Title: Equus caballus KRAS proto-onco, GTPase (KRAS)

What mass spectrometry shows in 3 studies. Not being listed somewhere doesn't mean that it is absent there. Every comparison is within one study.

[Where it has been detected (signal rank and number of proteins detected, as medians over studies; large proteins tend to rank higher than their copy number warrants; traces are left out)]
  articular cartilage; rank 390 of 3000 (1 study)
  superficial digital flexor tendon; rank 580 of 4600 (1 study)
  deep digital flexor tendon; rank 620 of 3900 (1 study)
  common digital extensor tendon; rank 680 of 3800 (1 study)
  left atrium; rank 1500 of 3100 (1 study)
  left ventricle; rank 1400 of 2700 (1 study)
  right atrium; rank 1600 of 3000 (1 study)